Title: NCU04289 – ethanolamine-phosphate cytidylyltransferase in Neurospora crassa [Q1K782]

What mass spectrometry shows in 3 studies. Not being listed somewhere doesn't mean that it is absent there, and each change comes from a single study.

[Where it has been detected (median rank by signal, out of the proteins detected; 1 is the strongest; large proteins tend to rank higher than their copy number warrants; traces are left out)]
* mycelium — rank 640 of 3600 (1 study)
* conidia — rank 720 of 3600 (1 study)
* cultured cells — rank 1200 of 3200 (2 studies, 1200 to 1300)